**susB (Glucan 1,4-alpha-glucosidase SusB), Bacteroides thetaiotaomicron [G8JZS4]**

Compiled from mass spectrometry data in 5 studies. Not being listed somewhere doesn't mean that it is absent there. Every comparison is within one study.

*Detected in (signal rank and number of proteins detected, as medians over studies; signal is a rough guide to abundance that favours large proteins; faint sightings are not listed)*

• cultured cells (Bacteroides thetaiotaomicron with Agathobacter rectalis); no. 160 of 2000 (1 study)
• cultured cells; no. 570 of 2000 (3 studies, 150 to 850)

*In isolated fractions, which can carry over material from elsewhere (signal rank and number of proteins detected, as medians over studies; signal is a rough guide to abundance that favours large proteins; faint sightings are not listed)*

• cultured cells, membranes; no. 950 of 3200 (1 study)

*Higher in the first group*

• Bacteroides thetaiotaomicron VPI-5482 cultures in minimal medium; egg-white protein vs glucose as sole carbon source: 2.8× (n=3)
• Bacteroides thetaiotaomicron VPI-5482 cultures in minimal medium; mucin vs glucose as sole carbon source: 50× (n=3)
• Bacteroides thetaiotaomicron VPI-5482 cultures in minimal medium; soy protein vs glucose as sole carbon source: 50× (n=3)
• Bacteroides thetaiotaomicron VPI-5482 cultures in minimal medium; yeast protein vs glucose as sole carbon source: 25× (n=3)
• whole cells of Bacteroides thetaiotaomicron VPI-5482; rokA deletion in ppGpp0 background vs ppGpp0 alone: 1.7× (n=6)

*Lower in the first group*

• Bacteroides thetaiotaomicron VPI-5482 cultures in minimal medium; egg-white protein vs yeast protein as sole carbon source: 8.7× (n=4)